**Homo sapiens MARK4 (MAP/microtubule affinity-regulating kinase 4)**

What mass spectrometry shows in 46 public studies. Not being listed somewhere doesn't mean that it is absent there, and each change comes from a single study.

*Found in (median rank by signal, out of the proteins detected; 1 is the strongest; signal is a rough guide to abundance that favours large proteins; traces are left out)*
prefrontal cortex: no. 1800 of 8500 (1 study)
occipital cortex: no. 2300 of 3800 (1 study)
parietal cortex: no. 2300 of 3700 (1 study)
D283 Med cells: no. 3600 of 9600 (1 study)
perirhinal cortex: no. 2600 of 4900 (1 study)
hippocampal graft (Homo sapiens with Mus musculus): no. 3300 of 7600 (1 study)
renal proximal tubular epithelial cells: no. 3100 of 6400 (1 study)
renal proximal tubular epithelial cells (Homo sapiens with BK polyomavirus): no. 3100 of 6400 (1 study)
temporal lobe: no. 2400 of 3800 (1 study)
H4 neuroglioma cells: no. 2300 of 3500 (1 study)
entorhinal cortex: no. 2800 of 4800 (1 study)
temporal cortex: no. 2800 of 4800 (2 studies, 2600 to 3100)
hippocampus: no. 2700 of 4200 (3 studies, 2700 to 3100)
CA1 region of hippocampus: no. 3200 of 5300 (1 study)
cortical organoids: no. 3400 of 6100 (1 study)
cerebral cortex: no. 3300 of 5500 (2 studies, 3000 to 3600)
white matter: no. 3900 of 6900 (1 study)
iPSC-derived neurons: no. 4400 of 7600 (2 studies)
induced neurons: no. 4500 of 7800 (2 studies, 3600 to 5500)
iPSC-derived dopaminergic neurons: no. 5500 of 8800 (1 study)
HFFF-TERT fibroblasts (Homo sapiens with human cytomegalovirus): no. 5000 of 7300 (1 study)
kidney tubular epithelial cells: no. 6000 of 9200 (1 study)
HEK293 cells: no. 6100 of 8700 (3 studies, 3700 to 6300)
1321N1 cells: no. 6900 of 11000 (1 study)

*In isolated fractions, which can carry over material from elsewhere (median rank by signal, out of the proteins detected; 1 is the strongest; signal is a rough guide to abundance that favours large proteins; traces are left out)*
angular gyrus, sarkosyl-insoluble fraction: no. 1300 of 7500 (1 study)
HEK293 cells, polysome fractions 9-10: no. 850 of 2900 (1 study)

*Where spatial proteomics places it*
nucleus (UniProt gives cytoplasm and cytoskeleton): U2OS cells

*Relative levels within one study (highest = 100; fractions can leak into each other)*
HCC1143 cells 100, HCC38 cells 78, CAL-51 cells 76, HCC1419 cells 69, down to SUM149PT cells 41
COG-LL-402h cells 100, HPB-ALL cells 89, TMD5 cells 76, NALM-16 cells 75, down to RPMI-8402 cells 42

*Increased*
cortical organoids (IDMA medium) vs undifferentiated iPSCs, in 10-week cortical organoids differentiated from human induced pluripotent stem cells vs human induced pluripotent stem cells (UCLiOO017-A-1 line): 5.7-fold (n=3)
cortical organoids (BrainPhys medium) vs undifferentiated iPSCs, in 10-week cortical organoids differentiated from human induced pluripotent stem cells vs human induced pluripotent stem cells (UCLiOO017-A-1 line): 5.7-fold (n=3)
ATP5F1B knockout vs wild type, in human HEK293 cells: 1.6-fold (n=3)
10 mM FAC with copper vs untreated, in human Huh7 hepatoma cells: 1.6-fold (n=4)
Ngn2-induced neurons (18 days) vs hiPSCs, in human hiPSC-derived Ngn2-induced neurons vs human hiPSCs: 7.6-fold (n=2)
day 7 of neuronal induction vs undifferentiated iPSCs, in human iPSC-derived cells carrying doxycycline-inducible NGN2, cultured feeder-free: 2.6-fold (n=3)
day 14 of neuronal induction vs undifferentiated iPSCs, in human iPSC-derived cells carrying doxycycline-inducible NGN2, cultured feeder-free: 3.5-fold (n=3)
day 7 of neuronal differentiation vs undifferentiated iPSCs, in human KOLF2.1J iPSCs differentiated into neurons in culture: 1.9-fold (n=5)
day 10 of neuronal differentiation vs undifferentiated iPSCs, in human KOLF2.1J iPSCs differentiated into neurons in culture: 3.7-fold (n=5)
day 14 of neuronal differentiation vs undifferentiated iPSCs, in human KOLF2.1J iPSCs differentiated into neurons in culture: 5.5-fold (n=5)
day 21 of neuronal differentiation vs undifferentiated iPSCs, in human KOLF2.1J iPSCs differentiated into neurons in culture: 5.3-fold (n=5)
day 28 of neuronal differentiation vs undifferentiated iPSCs, in human KOLF2.1J iPSCs differentiated into neurons in culture: 5.4-fold (n=5)
palbociclib (7 days) vs DMSO, in serum-containing medium, in human MDA-MB-231 breast cancer cells: 1.4-fold (n=2)
ALKAL2 with lorlatinib vs ALKAL2 alone, 24 h, in human NB1 neuroblastoma cells: 1.3-fold (n=2)
day 18 vs day 0 of neuronal induction, 2D culture, in human ReNcell neural stem cells differentiated into neurons: 1.5-fold (n=2)
day 8 vs day 0 of neuronal induction, 3D culture, in human ReNcell neural stem cells differentiated into neurons: 1.7-fold (n=2)
day 18 vs day 0 of neuronal induction, 3D culture, in human ReNcell neural stem cells differentiated into neurons: 2-fold (n=2)
temozolomide for 6 days vs untreated, in human U251 glioblastoma cells under continuous temozolomide treatment: 1.7-fold (n=5)

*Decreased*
day 1 vs day 0 of neuronal differentiation, in H9 human embryonic stem cells differentiating into induced neurons by NGN2 induction: 1.3-fold (n=2)
day 4 vs day 0 of neuronal differentiation, in H9 human embryonic stem cells differentiating into induced neurons by NGN2 induction: 1.5-fold (n=2)
day 8 vs day 0 of neuronal differentiation, in H9 human embryonic stem cells differentiating into induced neurons by NGN2 induction: 1.3-fold (n=2)
vvDD-IL15 vaccinia virus infection vs mock, in human PANC-1 pancreatic carcinoma cells: 1.5-fold (n=4)
vvDD-IL2 vaccinia virus infection vs mock, in human PANC-1 pancreatic carcinoma cells: 1.4-fold (n=4)
10 µM TBBPS vs DMSO (8 days), in in vitro differentiated human SGBS adipocytes: 1.7-fold (n=4)
differentiated vs undifferentiated, wild type, in human SH-SY5Y neuroblastoma cells: 7.2-fold (n=3)
differentiation for 10 days vs undifferentiated, wild type, in human SH-SY5Y neuroblastoma cells: 1.5-fold (n=3)

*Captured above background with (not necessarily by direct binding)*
HDAC1-FLAG pull-down vs control pull-down, in anti-FLAG pull-downs from human HAP1 cells: quantified only in HDAC1-FLAG (n=3)
1 µM XO44 probe vs no probe (DMSO only), in XO44 probe pull-downs from human MV4-11 cells: quantified only in Probe only (n=2)

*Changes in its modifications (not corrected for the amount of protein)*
S26 phosphorylation (Q96L34): brigatinib (2.5 µM, 24 h) vs untreated, in human OVCAR-8 ovarian cancer cells: 2.3-fold lower (n=3)
S423 phosphorylation (Q96L34): 10% serum (10 min) vs untreated, in human cardiac myocytes (HCM) in culture: 3.5-fold lower (n=4)
S441 phosphorylation (Q96L34): DYRK1B-SFB overexpression (doxycycline, 36 h) vs DYRK1B control line, in human RPE1 epithelial cells: 1.4-fold lower (n=2)
S543 phosphorylation (Q96L34): 10% serum (10 min) vs untreated, in human MIA PaCa-2 cells: 110-fold lower (n=4)
S594 phosphorylation (Q96L34): 10% serum (10 min) vs untreated, in human cardiac myocytes (HCM) in culture: 18-fold higher (n=4)
T568 phosphorylation (Q96L34): 10% serum (10 min) vs untreated, in human ML-1 cells: 3.6-fold higher (n=4)